== LAP3, Cysteinylglycine-S-conjugate dipeptidase, Gallus gallus ==

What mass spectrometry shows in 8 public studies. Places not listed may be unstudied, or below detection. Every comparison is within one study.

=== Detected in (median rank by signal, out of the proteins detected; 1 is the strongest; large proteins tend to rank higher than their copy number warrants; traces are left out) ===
liver  rank 360 of 5300 (1 study)
DT40 cells  rank 420 of 5100 (2 studies, 270 to 570)
bursa of Fabricius (Gallus gallus with Reticuloendotheliosis virus)  rank 850 of 5600 (1 study)
midbrain  rank 890 of 5800 (1 study)
chondrogenic micromass culture  rank 1000 of 5900 (1 study)
brain  rank 1700 of 6300 (1 study)

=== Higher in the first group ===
day 15 vs day 1 of chondrogenic culture — chondrogenic micromass cultures from chicken embryonic limb bud chondroprogenitor cells — 1.5x (n=3)

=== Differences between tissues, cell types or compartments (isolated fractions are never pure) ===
migrasomes (trypsin) vs cell body — Gallus gallus embryo cells — 2.3x higher (n=2)